**IDH1 shRNA knockdown versus empty vector in human glioma cells: lactate, amino acids and organic acids (GC-MS)**

Human glioma cells were transduced with a vector carrying a short hairpin RNA against IDH1 or with an empty vector, and a targeted panel of organic acids and amino acids was measured by GC-MS. IDH1 is the cytosolic NADP-dependent isocitrate dehydrogenase. It converts isocitrate to alpha-ketoglutarate and supplies NADPH, and it has been proposed to support glioblastoma growth and resistance to therapy.

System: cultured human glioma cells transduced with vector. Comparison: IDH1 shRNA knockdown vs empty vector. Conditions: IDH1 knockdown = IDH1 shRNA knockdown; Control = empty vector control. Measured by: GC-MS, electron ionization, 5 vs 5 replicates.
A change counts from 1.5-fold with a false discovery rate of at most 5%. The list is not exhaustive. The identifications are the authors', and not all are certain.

Of 8 compounds compared, 1 was higher and 1 lower in “IDH1 knockdown” than in “Control”.

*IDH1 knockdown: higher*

| molecule | fold change | same direction in |
| --- | --- | --- |
| Aspartic acid | 1.8-fold | 5/5 |

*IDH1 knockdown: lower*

| compound | fold change | same direction in |
| --- | --- | --- |
| Lactic acid | 1.6-fold | 5/5 |

Aspartate rises and lactate falls in the knockdown cells. A single hairpin was compared with an empty vector, so off-target effects of the shRNA cannot be excluded.